## ECHDC2 (Enoyl-CoA hydratase domain-containing protein 2, mitochondrial), Bos taurus

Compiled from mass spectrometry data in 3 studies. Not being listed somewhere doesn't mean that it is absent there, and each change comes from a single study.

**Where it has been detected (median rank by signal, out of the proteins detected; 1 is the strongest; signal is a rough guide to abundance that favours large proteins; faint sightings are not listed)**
* liver  rank 250 of 720 (1 study)
* kidney  rank 940 of 5200 (1 study)

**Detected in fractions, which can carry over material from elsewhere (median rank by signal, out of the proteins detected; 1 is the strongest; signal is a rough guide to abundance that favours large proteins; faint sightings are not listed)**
* heart, mitochondria  rank 720 of 3500 (1 study)